TMED6 Transmembrane emp24 domain-containing protein 6 in Homo sapiens

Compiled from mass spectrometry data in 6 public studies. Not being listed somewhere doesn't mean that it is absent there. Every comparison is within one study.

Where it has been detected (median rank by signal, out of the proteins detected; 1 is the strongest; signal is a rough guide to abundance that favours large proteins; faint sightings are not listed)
exocrine pancreas	rank 1100 of 5800 (2 studies, 940 to 1200)
pancreas	rank 1800 of 4500 (3 studies, 1300 to 2800)
exocrine pancreas parenchyma	rank 2700 of 5900 (1 study)
pancreatic islets	rank 3300 of 6900 (1 study)

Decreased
neoplastic parenchyma vs histologically healthy acinar parenchyma — microdissected parenchymal regions of pancreas from pancreatic ductal adenocarcinoma patients — 5.7× (n=9)
pancreatic ductal adenocarcinoma vs normal — formalin-fixed paraffin-embedded pancreas tissue from people — quantified only in normal (n=9)

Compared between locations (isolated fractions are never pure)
ductal organoids vs exocrine tissue — Homo sapiens — quantified only in Exocrine tissue (n=2)
islets vs exocrine tissue, non-pregnant — Homo sapiens — 4.2× lower (n=6)